## SCO2125 – Endonuclease/exonuclease/phosphatase domain-containing protein in Streptomyces coelicolor

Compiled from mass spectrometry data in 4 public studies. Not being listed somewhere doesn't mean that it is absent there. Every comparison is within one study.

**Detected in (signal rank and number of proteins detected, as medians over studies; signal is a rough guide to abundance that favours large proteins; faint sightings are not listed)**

- cultured cells; rank 1000 of 1800 (3 studies, 290 to 1300)

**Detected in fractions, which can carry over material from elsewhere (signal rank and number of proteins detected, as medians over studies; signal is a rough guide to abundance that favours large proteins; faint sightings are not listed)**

- cultured cells, 70S ribosome fraction; rank 110 of 380 (1 study)

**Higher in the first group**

- 65 h vs 33 h after inoculation (after vs before phosphate depletion), in mycelium of Streptomyces coelicolor M1152 from batch fermentations: quantified only in M1152 65 h (n=3)
- tetracycline (0.25 µg/ml, 2 h) vs untreated, in wild type, in 70S ribosome fractions from wild-type Streptomyces coelicolor A3(2) cells: 1.6x (n=4)

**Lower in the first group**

- 41 h vs 29 h after inoculation (after vs before phosphate depletion), in mycelium of Streptomyces coelicolor M145 from batch fermentations: 25x (n=3)